prmB – 50S ribosomal protein L3 glutamine methyltransferase in Acinetobacter baumannii

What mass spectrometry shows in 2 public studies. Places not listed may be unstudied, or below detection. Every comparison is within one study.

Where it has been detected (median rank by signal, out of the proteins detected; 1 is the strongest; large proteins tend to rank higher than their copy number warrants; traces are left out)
cultured cells; #740 of 1600 (2 studies, 590 to 890)

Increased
surA skp degP triple knockout vs wild type, in whole-cell lysates of Acinetobacter baumannii AB5075 grown in LB: 1.6× (n=3)
surA skp degP triple knockout vs wild type, in membrane fractions of Acinetobacter baumannii AB5075 grown in LB: 1.7× (n=3)